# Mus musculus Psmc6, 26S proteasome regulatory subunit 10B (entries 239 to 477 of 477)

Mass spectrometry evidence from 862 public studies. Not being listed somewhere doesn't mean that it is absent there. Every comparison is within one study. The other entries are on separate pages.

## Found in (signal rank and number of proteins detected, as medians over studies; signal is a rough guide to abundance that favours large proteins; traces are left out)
  intestinal villus	#440 of 1000 (1 study)
  cortical GFP-negative cells	#860 of 3900 (2 studies, 540 to 1200)
  intestinal crypt (Paneth cell-enriched)	#440 of 1000 (1 study)
  flexor digitorum brevis muscle	#560 of 1700 (1 study)
  kidney	#990 of 5100 (25 studies, middle half 930 to 1300)
  primary hepatocytes	#980 of 4900 (2 studies, 760 to 1200)
  peripheral nerve	#760 of 2900 (1 study)
  cecum	#910 of 4200 (1 study)
  8-cell embryo	#610 of 1900 (4 studies, 520 to 690)
  brain endothelial cells	#920 of 4300 (5 studies, 700 to 1500)
  tear fluid	#510 of 1300 (2 studies, 260 to 760)
  2-cell embryo	#610 of 1800 (2 studies, 560 to 660)
  cardiomyocytes	#600 of 1800 (3 studies, 580 to 690)
  extensor digitorum longus muscle	#830 of 3400 (2 studies, 560 to 1100)
  bone marrow-derived dendritic cells	#770 of 2900 (2 studies, 640 to 890)
  EpH4 cells	#610 of 1800 (1 study)
  stomach	#1300 of 7700 (3 studies, 1200 to 1600)
  4-cell embryo	#590 of 1700 (4 studies, 530 to 820)
  thalamus	#1000 of 5200 (2 studies, 980 to 1100)
  bone marrow	#970 of 4400 (4 studies, 690 to 1200)
  heart infarct border zone	#780 of 2900 (1 study)
  brain	#970 of 4400 (45 studies, middle half 770 to 1200)
  submandibular gland	#910 of 3900 (1 study)
  lung	#1100 of 5000 (21 studies, middle half 720 to 1300)
  retina	#990 of 4400 (13 studies, middle half 760 to 1200)
  microglia	#1100 of 5600 (10 studies, middle half 930 to 1300)
  glomerular endothelial cells	#950 of 4000 (1 study)
  pulmonary artery smooth muscle cells	#710 of 2200 (1 study)
  prostate	#840 of 3100 (2 studies, 780 to 900)
  tibialis anterior muscle	#670 of 1900 (4 studies, 540 to 760)
  glomerulus	#990 of 4200 (5 studies, 820 to 2400)
  splenic red pulp macrophages	#1200 of 6400 (1 study)
  lineage-negative bone marrow cells	#980 of 4000 (1 study)
  skeletal muscle fibers	#590 of 1500 (3 studies, 360 to 1000)
  kidney tubules	#1200 of 6100 (2 studies, 1100 to 1300)
  mesangial cells	#910 of 3500 (1 study)
  spinal cord macrophages	#1400 of 8400 (1 study)
  hippocampus	#1000 of 4300 (40 studies, middle half 780 to 1200)
  striatum	#1100 of 5100 (9 studies, middle half 1000 to 1300)
  colon	#910 of 3300 (12 studies, middle half 670 to 1100)
  hypothalamus	#990 of 3900 (9 studies, middle half 760 to 1100)
  skin	#820 of 2600 (4 studies, 640 to 950)
  spinal cord stem cell cultures	#1100 of 4900 (1 study)
  splenic CD4+ T cells	#660 of 1700 (1 study)
  sublingual gland	#1000 of 3900 (1 study)
  intestinal epithelial cells	#1400 of 7300 (1 study)
  hematopoietic stem cells	#1200 of 5100 (2 studies, 900 to 1400)
  corpus callosum	#1200 of 5100 (2 studies, 860 to 1500)
  colon crypt stem cells	#660 of 1600 (1 study)
  brainstem	#1200 of 5000 (2 studies, 840 to 1500)
  hippocampal slice culture	#700 of 1800 (1 study)
  aorta	#1000 of 3600 (5 studies, 120 to 1300)
  gastric epithelial cells	#1100 of 4400 (1 study)
  cerebellum	#1000 of 3600 (11 studies, middle half 800 to 1200)
  sciatic nerve	#1300 of 5500 (6 studies, 600 to 1800)
  colon absorptive progenitor cells	#700 of 1600 (1 study)
  bronchoalveolar lavage fluid	#760 of 1900 (2 studies, 720 to 800)
  metaphase II oocytes	#710 of 1600 (1 study)
  trachea	#630 of 1300 (1 study)
  Renca cells	#540 of 920 (1 study)
  gonadal adipose tissue	#1400 of 6400 (1 study)
  muscle-tendon junction	#1000 of 3400 (1 study)
  spinal cord	#1000 of 3300 (5 studies, 610 to 1200)
  blood plasma	#870 of 2400 (1 study)
  midbrain	#1300 of 5100 (1 study)
  lacrimal gland	#680 of 1500 (1 study)
  synovial fluid	#790 of 2000 (1 study)
  kidney abscess (Mus musculus with Staphylococcus aureus)	#830 of 2100 (1 study)
  bone marrow-derived macrophages (Mus musculus with Mycobacterium avium)	#840 of 2100 (1 study)
  colon secretory progenitor cells	#620 of 1100 (1 study)
  brown adipose tissue	#1100 of 3800 (12 studies, middle half 1000 to 1300)
  bone marrow-derived dendritic cells (Mus musculus with Murine coronavirus)	#930 of 2600 (1 study)
  oocytes	#830 of 2000 (7 studies, 460 to 1400)
  colonic mucus	#720 of 1500 (1 study)
  motor cortex	#840 of 2100 (1 study)
  Purkinje cells	#960 of 2600 (1 study)
  large intestine	#1600 of 7300 (1 study)
  dentate gyrus	#1200 of 3800 (2 studies, 910 to 1400)
  intestinal smooth muscle	#600 of 960 (1 study)
  cortex	#1200 of 4200 (3 studies, 880 to 1500)
  forebrain	#1300 of 4700 (2 studies, 860 to 1800)
  cecal submucosal edema	#890 of 2100 (1 study)
  colon enterocytes	#760 of 1500 (1 study)
  abscess interface (Mus musculus with Staphylococcus aureus)	#930 of 2200 (1 study)
  kidney (Mus musculus with Mouse kidney parvovirus)	#920 of 2100 (1 study)
  tendon	#1100 of 3000 (2 studies, 840 to 1400)
  liver-recruited macrophages	#1400 of 4600 (1 study)
  suprachiasmatic nucleus	#820 of 1500 (1 study)
  aortic arch	#960 of 1900 (2 studies, 470 to 1500)
  intestinal crypts	#1400 of 3800 (2 studies, 610 to 2100)
  nucleus accumbens	#920 of 1700 (4 studies, 790 to 990)
  medial forebrain bundle	#890 of 1500 (1 study)
  adipose tissue	#1900 of 6500 (1 study)
  cerebral microvessels	#1100 of 2300 (1 study)
  kidney cortex	#1000 of 1700 (2 studies, 890 to 1100)
  ventral mesencephalon	#920 of 1500 (1 study)
  inhibitory forebrain neurons	#1500 of 3800 (1 study)
  small intestine	#1900 of 6000 (2 studies, 1300 to 2500)
  medial prefrontal cortex	#1200 of 2400 (1 study)
  circle of Willis	#1600 of 4000 (1 study)
  small intestine epithelium	#1700 of 4200 (2 studies, 1300 to 2200)
  ear dermis	#1200 of 2000 (1 study)
  superior mesenteric artery	#1300 of 2400 (1 study)
  cerebrospinal fluid	#1500 of 2800 (1 study)
  saliva	#1500 of 2700 (1 study)
  nucleus pulposus	#2300 of 4300 (1 study)
  kidney glomerulus	#3700 of 8800 (1 study)

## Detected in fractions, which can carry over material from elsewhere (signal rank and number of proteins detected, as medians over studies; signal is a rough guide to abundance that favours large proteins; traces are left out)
  cortical neurons, membranes	#52 of 1900 (1 study)
  macrophages, ribosomes	#63 of 1400 (1 study)
  C2C12 cells, nucleus	#140 of 5800 (1 study)
  embryonic stem cells, ribosome pellet	#100 of 730 (1 study)
  embryonic tissues, ribosomes	#97 of 570 (1 study)
  embryonic stem cells, ribosome-associated proteins	#120 of 730 (1 study)
  liver, post-nuclear supernatant	#280 of 3800 (1 study)
  neocortex, 80S ribosomes	#220 of 2200 (1 study)
  embryonic stem cells, cytosol	#270 of 3300 (1 study)
  RAW264.7 osteoclast-like cells, extracellular vesicles	#120 of 610 (1 study)
  small intestinal epithelial cells, cytosol	#350 of 4900 (1 study)
  bone marrow, cytoplasm	#430 of 7300 (1 study)
  C2C12 cells, cytoplasm	#430 of 6900 (1 study)
  MH-S cells, extracellular vesicles	#340 of 4300 (1 study)
  TKE2 cells, extracellular vesicles	#190 of 1200 (1 study)
  skeletal muscle, cytosol	#230 of 1500 (1 study)
  SCLC cells, extracellular vesicles	#290 of 2300 (1 study)
  hippocampus, cytosol	#570 of 7800 (1 study)
  cerebral cortex, cytosol	#600 of 8200 (1 study)
  liver, extracellular vesicles	#250 of 1400 (1 study)
  embryonic fibroblasts, cytoplasm	#310 of 2000 (1 study)
  gastrocnemius muscle, soluble fraction	#450 of 4300 (1 study)
  J774 macrophages, light membranes	#400 of 3100 (1 study)
  skeletal muscle, insoluble fraction	#310 of 1800 (1 study)
  cortical neuron soma, soma	#590 of 5800 (1 study)
  mesothelial cells, cytosol	#510 of 4200 (1 study)
  brain microvessels, microvascular fragments	#760 of 9100 (1 study)
  primary myoblasts, cytoplasm	#520 of 3800 (1 study)
  embryonic fibroblasts, membranes	#530 of 3700 (1 study)
  testis, 80S ribosomes	#330 of 1400 (1 study)
  brain endothelial cells, extracellular vesicles	#620 of 4900 (1 study)
  neocortex, polysomes	#400 of 2000 (1 study)
  liver, cytoplasm	#740 of 6600 (1 study)
  dermal microvascular endothelial cells, extracellular vesicles	#540 of 3300 (1 study)
  GT1-7 cells, light organelle pellet	#560 of 3500 (1 study)
  skeletal muscle, soluble fraction	#550 of 3100 (1 study)
  MC3T3-E1 cells, matrix vesicles	#410 of 1600 (1 study)
  astrocytes, culture medium	#610 of 3400 (1 study)
  cortical neuron neurites, neurites	#710 of 4500 (1 study)
  iKras PDAC cells, OOPS organic phase	#540 of 2600 (1 study)
  gonadal white adipocytes, culture medium	#880 of 6900 (1 study)
  GT1-7 cells, mitochondria	#640 of 3400 (1 study)
  heart, membranes	#780 of 4900 (1 study)
  liver, membranes	#660 of 3500 (1 study)
  frontal cortex, synaptosomes	#630 of 3000 (1 study)
  bone marrow neutrophils, neutrophil extracellular traps	#790 of 4600 (1 study)
  lung, nuclear extract	#1000 of 7400 (1 study)
  embryonic stem cells, mitotic chromosomes	#660 of 3100 (1 study)
  hepatic stellate cells, cytosol	#700 of 3100 (1 study)
  cancer-associated fibroblasts, culture medium	#740 of 3400 (1 study)
  intestinal organoids, mitochondria	#660 of 2700 (1 study)
  T-cell blasts, exosomes	#770 of 3500 (1 study)
  liver, nuclear extract	#1100 of 6500 (1 study)
  stem cells, chromatin	#880 of 4300 (1 study)
  kidney, nuclear extract	#1100 of 7200 (1 study)
  embryonic stem cells, nucleus	#1000 of 5400 (2 studies, 590 to 1400)
  cortical cultures, culture medium (Mus musculus with Human alphaherpesvirus 1)	#700 of 2600 (1 study)
  retina, membranes	#910 of 4200 (1 study)
  small intestinal epithelial cells, membranes	#1100 of 6400 (1 study)
  bone marrow neutrophils, neutrophil extracellular traps (Mus musculus with SFTS virus)	#930 of 4200 (1 study)
  pancreas, soluble fraction	#920 of 4000 (1 study)
  cerebral cortex, synaptoneurosomes	#1400 of 8600 (1 study)
  liver, nucleus	#770 of 2800 (1 study)
  lung, extracellular vesicles	#910 of 3600 (1 study)
  E0771 LM2 cells, plasma membrane	#880 of 3300 (1 study)
  cerebral cortex, synaptosomes	#1200 of 6400 (2 studies, 1200 to 1300)
  striatum, synaptosomes	#1400 of 7800 (1 study)
  epiblast stem cells, chromatin	#1000 of 4000 (1 study)
  retina photoreceptor segments, photoreceptor segments	#900 of 3000 (1 study)
  heart left ventricle, soluble fraction	#1000 of 3800 (1 study)
  embryonic stem cells, chromatin	#1300 of 5700 (2 studies, 930 to 1600)
  early differentiated embryonic stem cells, chromatin	#1100 of 4200 (1 study)
  hippocampus, synaptosomes	#1400 of 6400 (2 studies, 1200 to 1600)
  bone marrow, membranes	#1700 of 8500 (1 study)
  brain and spinal cord, myelin	#1300 of 4400 (1 study)
  mesothelial cells, membranes	#1600 of 6000 (1 study)

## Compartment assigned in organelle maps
  cytosol	RAW264.7 cells
  proteasome	E14TG2a cells

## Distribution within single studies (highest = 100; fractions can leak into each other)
  blastocyst 100, morula 47, germinal vesicle oocytes 41, 1-cell embryo 33, down to metaphase II oocytes 29
  thymus 100, spleen 27, lung 20, kidney 3
  skeletal muscle 100, heart 89, bone marrow 88, lung 87, down to small intestine 38
  paw skin 100, dorsal root ganglion 74, dorsal spinal cord 49, sciatic nerve 45
  fractions of neural stem cells: cytosol 100, whole 55, nucleus 11
  fractions of 4T1 cells: small extracellular vesicles 100, large extracellular vesicles 58, blebbisomes 42, 2800 g pellet 27, down to motile vesicles 8

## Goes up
  LPS + IL-4 stimulation vs naive [primary B cells from mouse lymph nodes, activated in culture]: 1.5-fold (n=3)
  activated vs naive [primary B cells from mouse lymph nodes]: 1.7-fold (n=3)
  anti-IgM + anti-CD40 + IL-4 (40 h) vs naive [B cells purified from lymph nodes of adult C57BL/6 mice]: 1.5-fold (n=3)
  CD3/CD28 stimulation for 48 h vs not stimulated, Foxk1 knockout [CD8+ T cells from wild-type mice]: 1.6-fold (n=4)
  medium from Atg7 knockout adipocytes vs medium from wild type adipocytes, both on high-fat diet [medium conditioned for 24 h by gonadal white adipose tissue adipocytes from high-fat-diet-fed mice]: 1.8-fold (n=4)
  IL-4 and IL-33 vs untreated [cultured primary mouse mast cells]: 1.5-fold (n=4)
  24 h activation with anti-CD3/CD28 vs resting, young mice [naive CD4+ T cells purified from spleens of mice]: 1.7-fold (n=3)
  activated (CD11a-positive) vs control (CD11a-negative) CD4+ T cells, in wild-type mice [flow-sorted splenic CD4+ T cells from Plasmodium chabaudi-infected mice at day 6 of infection]: 1.5-fold (n=3)
  activated (CD11a-positive) vs control (CD11a-negative) CD4+ T cells, in P2rx7 knockout mice [flow-sorted splenic CD4+ T cells from Plasmodium chabaudi-infected mice at day 6 of infection]: 1.7-fold (n=3)

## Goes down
  Compound 27 Elovl1 inhibitor (7 days) vs vehicle [membrane fraction of bone marrow cells from INR leukemic mice co-cultured with bone marrow endothelial cells]: 1.7-fold (n=3)
  M1 polarisation vs M0, wild-type macrophages [conditioned medium (secretome) of cultured wild-type mouse bone marrow-derived macrophages]: 1.6-fold (n=4)
  12 weeks high-fat diet vs chow diet, in wild type [brown adipose tissue of mice]: 1.6-fold (n=4)
  day 21 vs day 7 of osteogenic differentiation [matrix vesicles isolated from extracellular matrix of MC3T3-E1 mouse osteoblast cultures]: 1.7-fold (n=3)
  LPS (24 h) vs untreated [mouse RAW 264.7 macrophage cells]: 1.8-fold (n=3)
  high-fat diet in low responders vs control diet [subcutaneous white adipose tissue of adult male C57BL/6 mice]: 1.5-fold (n=5)

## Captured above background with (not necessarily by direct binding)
  anti-EZH2 pull-down vs IgG control [immunoprecipitates from the cytoplasmic fraction of mouse B16 melanoma cells]: 2.5-fold (n=3)
  doxycycline-induced V2 complementation vs no doxycycline [BiCAP GFP-trap pull-downs of FAM134B1-Venus fragment complexes from C2C12 myotubes]: 2.7-fold (n=4)
  FAM134B1/FAM134B2 complex pull-down vs uninduced control [BiCAP GFP-trap pull-downs of FAM134B1-Venus fragment complexes from C2C12 myotubes]: 2.4-fold (n=4)
  CD2-OST pull-down vs untagged wild-type control, non-stimulated [Strep-Tactin pull-downs from primary CD4+ T cells of mice]: 2.8-fold (n=3)
  Aldh1l1-TurboID astrocyte pull-down vs no-TurboID control pull-down [streptavidin pull-downs from cortex of adult mice]: 2.6-fold (n=5)
  Camk2a-TurboID neuron pull-down vs no-TurboID control pull-down [streptavidin pull-downs from cortex of adult mice]: 6.5-fold (n=3)
  AMPK-alpha pull-down vs normal IgG pull-down, after sham injury [immunoprecipitates from lysed sciatic dorsal root ganglia of adult mice]: 8.6-fold (n=2)
  AMPK-alpha pull-down vs normal IgG pull-down, after sciatic nerve axotomy [immunoprecipitates from lysed sciatic dorsal root ganglia of adult mice]: 47-fold (n=2)
  FLAG-Eif4a2 PTC pull-down vs empty FLAG vector [anti-FLAG pull-downs from Eif4a2-knockout mouse embryonic stem cells]: 4.9-fold (n=3)
  RACK2 pull-down vs beads without RACK2 [pull-downs with avidin beads from mouse liver lysate]: 2.3-fold (n=2)
  anti-Z-AAT immunoprecipitation in PiZ mice vs in wild-type mice [anti-human alpha-1 antitrypsin immunoprecipitates from livers of male C57BL/6J mice]: 2.1-fold (n=4)
  R3 peptide pull-down vs A3 control peptide pull-down [pull-downs with biotinylated peptides from sciatic nerve axoplasm of mice]: quantified only in R3 peptide (n=3)
  APEX2 labeling vs APEX2-negative control [streptavidin pull-downs from ventral midbrain of adult mice with APEX2 expressed in dopaminergic neurons]: quantified only in VM APEX2 (n=4)

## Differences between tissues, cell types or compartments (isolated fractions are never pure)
  MoVes vs small EVs [extracellular vesicles from mouse 4T1 breast cancer cells]: 8.7-fold lower (n=3)
  MoVes vs large EVs [extracellular vesicles from mouse 4T1 breast cancer cells]: 6.7-fold lower (n=3)
  brain capillary fraction vs whole brain lysate [Mus musculus]: 2.5-fold lower (n=4)
  isolated brain endothelial cells vs full brain tissue [Mus musculus]: 1.6-fold lower (n=4)
  cerebellum vs hippocampus, males [Mus musculus synaptic membranes]: 2.3-fold higher (n=4)
  GFP-positive interneurons vs GFP-negative cells, both from sham mice [Mus musculus]: 1.9-fold lower (n=6)
  kidney vs liver, ZT10 [Mus musculus nuclear extract]: 1.8-fold lower (n=3)
  liver vs kidney [Mus musculus]: 1.4-fold higher (n=4)
  liver vs brain [Mus musculus]: 1.4-fold higher (n=2)
  pericentric heterochromatin vs whole nuclei, liver [Mus musculus liver]: 47-fold lower (n=3)
  liver vs brain [Mus musculus]: 1.6-fold higher (n=2)
  lung vs kidney [Mus musculus]: 5.5-fold higher (n=3)
  nucleus vs whole cell input [mouse neural stem cells]: 5.1-fold lower (n=4)
  nucleus vs cytosol [mouse neural stem cells]: 9.3-fold lower (n=4)
  outer nuclear layer vs photoreceptor segments, in control mice [Mus musculus]: 1.6-fold lower (n=6)
  TIS vs parental cell lysate [Mus musculus T-cell blasts]: 4.2-fold lower (n=3)
  exosomes vs parental cell lysate [Mus musculus T-cell blasts]: 3.3-fold lower (n=3)
  TIS vs parental cell lysate [Mus musculus T-cell blasts]: 2.1-fold lower (n=3)
  exosomes vs parental cell lysate [Mus musculus T-cell blasts]: 1.7-fold lower (n=3)
  thymus vs spleen [Mus musculus]: 3-fold higher (n=3)